# Danio rerio psma5 Proteasome subunit alpha type

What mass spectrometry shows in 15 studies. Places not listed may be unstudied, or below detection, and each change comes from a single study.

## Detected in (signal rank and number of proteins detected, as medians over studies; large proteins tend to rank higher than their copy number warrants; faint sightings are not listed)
- PAC2 cells  no. 250 of 6400 (1 study)
- endothelial cells  no. 240 of 2000 (1 study)
- larval trunk  no. 410 of 5700 (1 study)
- testis  no. 190 of 1100 (1 study)
- atrium  no. 450 of 5300 (1 study)
- ventricle  no. 510 of 5000 (1 study)
- eye  no. 380 of 2700 (1 study)
- sperm  no. 530 of 4700 (1 study)
- larva  no. 570 of 3700 (2 studies, 540 to 600)
- embryo  no. 770 of 5700 (2 studies, 480 to 1100)
- telencephalon  no. 330 of 700 (1 study)
- liver  no. 960 of 5200 (1 study)
- tectum and habenula  no. 390 of 720 (1 study)
- medulla oblongata  no. 360 of 580 (1 study)
- heart atrium  no. 470 of 830 (1 study)

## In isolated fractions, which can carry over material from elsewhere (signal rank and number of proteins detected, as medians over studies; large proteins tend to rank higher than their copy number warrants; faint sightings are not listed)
- lens, nucleus  no. 310 of 1500 (1 study)
- lens, cortex  no. 320 of 1600 (1 study)